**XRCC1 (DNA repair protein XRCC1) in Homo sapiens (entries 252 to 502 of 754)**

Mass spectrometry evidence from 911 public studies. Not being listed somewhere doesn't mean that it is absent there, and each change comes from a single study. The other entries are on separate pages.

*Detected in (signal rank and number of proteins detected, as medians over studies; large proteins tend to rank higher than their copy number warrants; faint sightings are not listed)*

* Caco-2 cells; no. 2100 of 5700 (4 studies, 1200 to 4400)
* Huh7 cells (Homo sapiens with SARS coronavirus); no. 2200 of 6500 (1 study)
* OMM2.3 cells; no. 1600 of 3300 (1 study)
* kidney tubular epithelial cells; no. 2700 of 9200 (1 study)
* prostate cancer organoids; no. 2300 of 7100 (1 study)
* Caco-2 cells (Homo sapiens with Severe acute respiratory syndrome coronavirus 2); no. 2000 of 5100 (4 studies, 1200 to 2400)
* stem cell-derived islets; no. 1900 of 4700 (1 study)
* HepG2 cells; no. 2300 of 6700 (17 studies, middle half 2100 to 2900)
* HSB-2 cells; no. 1600 of 3300 (1 study)
* HUVEC; no. 2400 of 7500 (4 studies, 1900 to 2800)
* ME-1 cells; no. 2100 of 5800 (1 study)
* K562 cells; no. 2200 of 6000 (22 studies, middle half 1700 to 2400)
* iPS cells; no. 1900 of 4300 (3 studies, 1100 to 2300)
* iPSC-derived myoblasts; no. 2100 of 5700 (1 study)
* Calu-3 cells (Homo sapiens with Severe acute respiratory syndrome coronavirus 2); no. 2400 of 7400 (4 studies, 1300 to 2600)
* A375 cells; no. 2200 of 6000 (12 studies, middle half 1600 to 2400)
* VM-Cub-1 cells; no. 1400 of 2400 (1 study)
* KM12L4a cells; no. 2100 of 5600 (1 study)
* AML cells; no. 2200 of 5800 (4 studies, 970 to 3000)
* Mono-Mac-6 cells; no. 2200 of 6000 (1 study)
* brain organoids (Homo sapiens with Oropouche virus); no. 2000 of 5200 (1 study)
* PeTa cells; no. 1700 of 3700 (1 study)
* A549 cells (Homo sapiens with Simian adenovirus Y25 with Severe acute respiratory syndrome coronavirus 2); no. 2300 of 6400 (1 study)
* THP-1 macrophages (Homo sapiens with Vaccinia virus); no. 2400 of 7200 (1 study)
* MRC-5 cells; no. 2200 of 5900 (1 study)
* OCI-AML5 cells; no. 2200 of 5900 (1 study)
* MCF7 and T47D cells; no. 2500 of 7400 (1 study)
* HLE-B3 cells; no. 1900 of 4600 (1 study)
* BT-20 cells; no. 2200 of 6000 (2 studies, 2100 to 2300)
* WM239A cells; no. 2400 of 7200 (1 study)
* BeWo b30 cells; no. 1800 of 4000 (1 study)
* SK-N-BE(2) cells (Homo sapiens with Human alphaherpesvirus 3); no. 2100 of 5600 (1 study)
* SQ20B cells; no. 1600 of 3200 (1 study)
* prostate cancer cells; no. 2600 of 8400 (2 studies, 2000 to 3300)
* WaGa cells (Homo sapiens with Merkel cell polyomavirus); no. 1900 of 4200 (1 study)
* KM12SM cells; no. 2400 of 6700 (1 study)
* MM6 cells; no. 2200 of 5900 (1 study)
* pancreatic neuroendocrine neoplasm; no. 2400 of 7000 (1 study)
* Hs 578T cells; no. 2200 of 5600 (2 studies, 2000 to 2400)
* JSQ-3 cells; no. 1600 of 3300 (1 study)
* liver endothelial cells; no. 2700 of 8400 (1 study)
* RPE1 cells; no. 2000 of 4600 (3 studies, 1900 to 3000)
* bone marrow leukemic blasts; no. 1300 of 2200 (1 study)
* ES-2 cells; no. 2000 of 4800 (1 study)
* SW620 cells; no. 2400 of 6700 (4 studies, 2100 to 3600)
* A549 cells (Homo sapiens with Severe acute respiratory syndrome coronavirus 2); no. 2000 of 4500 (3 studies, 1500 to 2000)
* THP-1 cells; no. 2100 of 5000 (16 studies, middle half 1600 to 2100)
* MRC-5 cells (Homo sapiens with Simian adenovirus Y25 with Severe acute respiratory syndrome coronavirus 2); no. 2300 of 5900 (1 study)
* ACH-3P cells; no. 1500 of 2600 (1 study)
* H460 cells; no. 2000 of 4800 (2 studies, 1700 to 2300)
* A549 cells (Homo sapiens with Influenza B virus); no. 2100 of 5300 (1 study)
* tumor pericytes; no. 2200 of 5600 (1 study)
* THP-1 macrophages; no. 2200 of 5500 (6 studies, 1400 to 2900)
* choroid plexus organoids; no. 2300 of 6300 (1 study)
* OMM2.5 cells; no. 1700 of 3400 (1 study)
* fibroblasts (Homo sapiens with Human betaherpesvirus 5); no. 2500 of 6900 (1 study)
* SET-2 cells; no. 2300 of 5900 (1 study)
* OCI-Ly1 cells; no. 2700 of 7900 (1 study)
* articular chondrocytes; no. 2500 of 7200 (1 study)
* Ishikawa cells; no. 2200 of 5400 (2 studies, 1700 to 2700)
* LX-2 cells; no. 2600 of 7300 (2 studies, 2500 to 2700)
* GP2d cells; no. 2400 of 6200 (1 study)
* chronic lymphocytic leukemia cells; no. 1900 of 4000 (2 studies, 1800 to 2000)
* iPSC-derived endothelial cells; no. 2500 of 6700 (1 study)
* fibroblasts; no. 2500 of 7000 (4 studies, 2100 to 3000)
* pericytes (Homo sapiens with Severe acute respiratory syndrome coronavirus 2); no. 2400 of 6500 (1 study)
* NCI-H1650 cells; no. 1800 of 3300 (1 study)
* AC16 cells; no. 2400 of 6500 (2 studies, 2100 to 2800)
* MFM223 and MDA-MB-231 cells; no. 2500 of 6900 (1 study)
* cardiac endothelial cells; no. 2800 of 8400 (1 study)
* mesenchymal stem cells; no. 2500 of 6900 (2 studies, 2000 to 3000)
* peripheral blood leukemia cells; no. 2300 of 5600 (3 studies, 1900 to 2600)
* IMR-32 cells; no. 1700 of 3200 (1 study)
* fibroblasts (Homo sapiens with human cytomegalovirus); no. 2500 of 6600 (1 study)
* astrocytes (Homo sapiens with Human immunodeficiency virus 1 with Severe acute respiratory syndrome coronavirus 2); no. 2300 of 5600 (1 study)
* HK-2 cells (Homo sapiens with Severe acute respiratory syndrome coronavirus 2); no. 2000 of 4300 (1 study)
* RT-112 cells; no. 1600 of 2600 (2 studies, 1500 to 1600)
* pericytes (Homo sapiens with Human immunodeficiency virus 1 with Severe acute respiratory syndrome coronavirus 2); no. 2500 of 6500 (1 study)
* skin tumor; no. 2500 of 6500 (1 study)
* 1BR3-hTERT cells; no. 2700 of 7400 (1 study)
* pancreatic stellate cells; no. 2000 of 4200 (1 study)
* Ramos cells; no. 2300 of 5500 (4 studies, 1900 to 2400)
* BT40 cells; no. 2100 of 4600 (1 study)
* EA.hy926 cells; no. 2800 of 7900 (2 studies, 1800 to 3700)
* pancreatic cancer cell lines; no. 1800 of 3500 (1 study)
* Burkitt lymphoma tumor; no. 2200 of 4900 (1 study)
* NCI-H2030 cells; no. 2300 of 5600 (2 studies, 2300 to 2400)
* colon organoids; no. 2700 of 7500 (1 study)
* CD4+ CAR-T cells; no. 2200 of 5100 (1 study)
* CD34+ bone marrow cells; no. 2000 of 4100 (1 study)
* luminal progenitor cells; no. 2400 of 5800 (1 study)
* SK-N-BE(2)-C cells; no. 2200 of 4700 (1 study)
* RKO cells; no. 2400 of 5900 (7 studies, 1700 to 3700)
* neuroblastoma cells; no. 1600 of 2700 (2 studies, 1100 to 2200)
* Panc-1 cells; no. 2600 of 6600 (5 studies, 2400 to 2800)
* HCT116 cells; no. 2400 of 5700 (28 studies, middle half 2000 to 2600)
* pericytes; no. 2600 of 6500 (1 study)
* Capan-2 cells; no. 2200 of 4900 (1 study)
* nasal epithelium ALI culture; no. 2100 of 4300 (1 study)
* SIG-M5 cells; no. 2400 of 5800 (1 study)
* OVCAR-8 cells; no. 2500 of 6300 (2 studies, 2100 to 3000)
* tonsil; no. 2300 of 5000 (1 study)
* CD4+CCR6+ T cells; no. 2300 of 5000 (1 study)
* SK-N-SH cells; no. 1800 of 3300 (1 study)
* HSC-6 cells; no. 1800 of 3200 (1 study)
* HMC3 cells; no. 2900 of 8100 (2 studies, 1600 to 4200)
* Huh-7 Lunet cells; no. 1700 of 2700 (1 study)
* Huh1 cells; no. 2500 of 5900 (2 studies, 2400 to 2600)
* endometrium; no. 2000 of 4000 (1 study)
* activated CD4+ T cells; no. 1900 of 3400 (1 study)
* kidney organoids; no. 2000 of 3800 (2 studies, 1600 to 2500)
* SF188 cells; no. 1700 of 2800 (1 study)
* pancreatic islets; no. 2500 of 5800 (2 studies, 2400 to 2600)
* exocrine pancreas; no. 2500 of 5800 (2 studies, 2400 to 2600)
* astrocytes; no. 2100 of 4000 (2 studies, 1500 to 2600)
* HFFF-TERT fibroblasts (Homo sapiens with Vaccinia virus); no. 2700 of 6900 (2 studies, 2300 to 3200)
* HFFF-TERT fibroblasts; no. 2700 of 6900 (2 studies, 2200 to 3200)
* HPAF-II cells; no. 2300 of 4900 (1 study)
* SK-N-SH cells (Homo sapiens with Japanese encephalitis virus); no. 1900 of 3200 (1 study)
* cholangiocytes; no. 2800 of 7500 (1 study)
* melanoma; no. 2800 of 7300 (3 studies, 1300 to 4000)
* RMG-1 cells; no. 1700 of 2500 (1 study)
* THP-1 cells (Homo sapiens with Semliki Forest virus); no. 2300 of 4900 (1 study)
* THP-1 cells (Homo sapiens with Mycobacterium marinum); no. 1800 of 3100 (1 study)
* astrocytes (Homo sapiens with Severe acute respiratory syndrome coronavirus 2); no. 2500 of 5600 (1 study)
* hTERT RPE-1 cells; no. 2900 of 7800 (2 studies)
* induced regulatory T cells; no. 2000 of 3500 (1 study)
* HPNE cells; no. 2300 of 4900 (1 study)
* HFF-1 cells; no. 2800 of 7200 (2 studies, 2300 to 3300)
* SUM159PT cells; no. 2500 of 5600 (5 studies, 1200 to 3200)
* H4 cells; no. 2400 of 5100 (1 study)
* nasal epithelium ALI culture (Homo sapiens with Severe acute respiratory syndrome coronavirus 2); no. 2200 of 4300 (1 study)
* breast tumor; no. 2300 of 4700 (4 studies, 1800 to 2900)
* HUVEC-CS cells; no. 2600 of 5900 (1 study)
* HD-MB03 cells; no. 2200 of 4300 (2 studies, 2000 to 2400)
* colorectal tumor; no. 2600 of 6100 (3 studies, 1700 to 3100)
* PC-3 cells; no. 2800 of 7200 (6 studies, 1800 to 4000)
* U251 cells; no. 2500 of 5400 (3 studies, 2000 to 2600)
* SK-N-SH cells (Homo sapiens with West Nile virus); no. 1900 of 3200 (1 study)
* SW48 cells; no. 2000 of 3400 (1 study)
* A549-ACE2 cells; no. 2500 of 5700 (3 studies, 2300 to 2900)
* foreskin fibroblasts; no. 2900 of 7200 (1 study)
* naive pluripotent stem cells; no. 2200 of 4300 (1 study)
* pancreatic duct-like organoids; no. 2400 of 5200 (2 studies, 2000 to 2800)
* cortical organoids; no. 2400 of 4900 (4 studies, 2200 to 3100)
* blood outgrowth endothelial cells; no. 3100 of 8300 (1 study)
* 451Lu cells; no. 2100 of 4000 (1 study)
* Expi293F cells; no. 2000 of 3400 (1 study)
* EGI-1 cells; no. 2600 of 5800 (1 study)
* NCI-H838 cells; no. 1900 of 3100 (1 study)
* 92-1 cells; no. 1800 of 2900 (1 study)
* metastatic pancreatic ductal adenocarcinoma tumor; no. 2800 of 7000 (1 study)
* RH36 cells; no. 2200 of 4300 (1 study)
* Huh7 xenograft tumor (Homo sapiens with Mus musculus); no. 2300 of 4400 (1 study)
* UM-UC-3 cells; no. 2200 of 4100 (2 studies, 1600 to 2900)
* MDA-MB-231 cells; no. 2600 of 5800 (20 studies, middle half 2200 to 3400)
* iPSC-derived cardiomyocytes; no. 2800 of 6400 (4 studies, 1300 to 3800)
* colon cancer cells; no. 2700 of 6100 (1 study)
* SKM-1 cells; no. 2700 of 6000 (1 study)
* PSN1 cells; no. 3300 of 8900 (1 study)
* iPSC-derived microglia; no. 2900 of 6700 (2 studies, 2700 to 3100)
* OECM-1 cells; no. 2900 of 6700 (1 study)
* LS1034 cells; no. 3100 of 7900 (1 study)
* renal proximal tubular epithelial cells; no. 3100 of 7500 (1 study)
* pancreas; no. 2600 of 5400 (2 studies, 2500 to 2600)
* cancer-associated fibroblasts; no. 2900 of 6700 (2 studies)
* A549-ACE2 cells (Homo sapiens with Severe acute respiratory syndrome coronavirus 2); no. 2700 of 5700 (3 studies, 2300 to 2800)
* renal proximal tubular epithelial cells (Homo sapiens with BK polyomavirus); no. 3100 of 7500 (1 study)
* iPSC-derived midbrain dopaminergic neurons; no. 2900 of 6800 (2 studies, 2600 to 3300)
* DKFZ-BT66 cells; no. 2700 of 5700 (1 study)
* CD3+ T cells; no. 2000 of 3100 (1 study)
* esophagus; no. 2700 of 5800 (3 studies, 600 to 3900)
* KBM-7 cells; no. 3100 of 7500 (1 study)
* CD8+ T cells; no. 1800 of 2600 (1 study)
* urothelial cells (Homo sapiens with BK polyomavirus); no. 3100 of 7500 (1 study)
* mesangial cells; no. 3000 of 6800 (1 study)
* SK-MEL-239 cells; no. 2500 of 4700 (1 study)
* lung; no. 3100 of 7300 (4 studies, 2000 to 3700)
* ABC-1 cells; no. 2100 of 3300 (1 study)
* SCC-25 cells; no. 2100 of 3300 (1 study)
* T cells; no. 2200 of 3900 (6 studies, 1400 to 2800)
* urothelial cells; no. 3100 of 7500 (1 study)
* PEO1 cells; no. 2900 of 6300 (1 study)
* NT2-D1 cells; no. 2500 of 4800 (1 study)
* LS174T cells; no. 2500 of 4700 (2 studies, 2000 to 3000)
* DLD-1 cells; no. 2400 of 4200 (8 studies, middle half 2000 to 2600)
* HFFF2 cells (Homo sapiens with Human betaherpesvirus 5); no. 3000 of 6800 (1 study)
* peripheral blood AML blasts; no. 2700 of 5500 (1 study)
* GSC456 glioblastoma stem cells; no. 3000 of 7000 (1 study)
* teratoma; no. 2100 of 3400 (1 study)
* ovarian carcinoma; no. 2400 of 4400 (1 study)
* ARPE-19 cells; no. 3000 of 6600 (2 studies, 2800 to 3200)
* colorectal adenoma; no. 2700 of 5200 (2 studies, 2400 to 2900)
* dentate gyrus; no. 2600 of 4900 (1 study)
* blood neutrophils; no. 2400 of 4000 (6 studies, 1800 to 3000)
* OE33 cells; no. 2500 of 4600 (2 studies, 2000 to 3000)
* oral squamous cell carcinoma; no. 2500 of 4600 (1 study)
* HCT-15 cells; no. 2800 of 5900 (2 studies, 2600 to 3100)
* RPTEC/TERT1 cells; no. 2100 of 3300 (2 studies, 1800 to 2500)
* urothelial tumoroids; no. 2300 of 3800 (1 study)
* ovarian tumor; no. 3200 of 7300 (3 studies, 2200 to 3600)
* brain microvascular endothelial cells; no. 2600 of 4900 (5 studies, 2200 to 2900)
* HFFF2 cells; no. 3100 of 6700 (1 study)
* DKFZ-BT40 cells; no. 2800 of 5600 (1 study)
* GAMG cells; no. 3100 of 7000 (2 studies, 2300 to 4000)
* liver sinusoidal endothelial cells; no. 3100 of 6800 (1 study)
* AsPC-1 cells; no. 2800 of 5300 (2 studies, 2500 to 3000)
* MCF10A cells; no. 3200 of 7200 (5 studies, 2000 to 3900)
* skin fibroblasts; no. 2500 of 4400 (5 studies, 2200 to 4300)
* Panc 10.05 cells; no. 2800 of 5500 (1 study)
* cardiac organoids; no. 2300 of 3700 (1 study)
* keratinocytes; no. 2500 of 4300 (3 studies, 2200 to 2800)
* NCI-H1975 cells; no. 2800 of 5500 (2 studies, 1900 to 3800)
* SK-MEL-2 cells; no. 3100 of 6600 (1 study)
* thymus; no. 2100 of 3100 (1 study)
* dermal microvascular endothelial cells; no. 3100 of 6700 (2 studies, 2100 to 4200)
* iPSC-derived astrocytes; no. 3200 of 6800 (4 studies, 2100 to 3700)
* A375R cells; no. 2900 of 5600 (1 study)
* SW480 and SW620 cells; no. 2300 of 3700 (1 study)
* trophoblast stem cells; no. 2800 of 5200 (2 studies)
* A431/CCKBR cells; no. 2300 of 3500 (1 study)
* glioblastoma cells; no. 3300 of 7200 (3 studies, 1200 to 4000)
* monocyte-derived macrophages; no. 3100 of 6300 (2 studies, 2200 to 4000)
* pleura; no. 2900 of 5500 (1 study)
* dermal fibroblasts; no. 3000 of 5900 (5 studies, 2100 to 4300)
* A549-ACE2 cells (Homo sapiens with Severe acute respiratory syndrome-related coronavirus); no. 3000 of 5700 (1 study)
* breast; no. 3200 of 6600 (2 studies, 1800 to 4600)
* OE19 cells; no. 2200 of 3200 (1 study)
* LM3 cells; no. 2900 of 5300 (1 study)
* HFFF-TERT fibroblasts (Homo sapiens with Human betaherpesvirus 5); no. 3300 of 7000 (2 studies, 3200 to 3400)
* DU145 cells; no. 3100 of 6200 (2 studies, 3100 to 3200)
* HSMM-C3 cells; no. 2600 of 4100 (1 study)
* Ewing sarcoma xenograft tumors (Homo sapiens with Mus musculus); no. 3000 of 5600 (1 study)
* liver metastasis; no. 3400 of 7000 (1 study)
* ECRF24 cells; no. 2300 of 3300 (1 study)
* OKF6/TERT1 cells; no. 2600 of 4100 (1 study)
* Caki-1 cells; no. 2300 of 3400 (1 study)
* high-grade glioma; no. 2700 of 4600 (1 study)
* granulosa cells; no. 3100 of 5700 (1 study)
* proximal tubular epithelial cells; no. 3200 of 6400 (1 study)
* iPSC-derived dopaminergic neurons; no. 3800 of 8800 (1 study)
* iPSC-derived retinal pigment epithelium; no. 3600 of 7600 (1 study)
* ChiPS4 cells; no. 2500 of 3900 (1 study)
* N/TERT keratinocytes; no. 2800 of 4700 (1 study)
* LNCaP cells; no. 3300 of 6400 (4 studies, 1800 to 3900)
* endothelial cells; no. 2700 of 4300 (1 study)
* kidney cortex; no. 3300 of 6200 (1 study)
* retinal pigment epithelium; no. 3500 of 7100 (1 study)
* bronchial epithelial cells; no. 2500 of 3700 (1 study)
* monocytes; no. 2600 of 3900 (1 study)
* brain; no. 3100 of 5500 (2 studies, 2900 to 3400)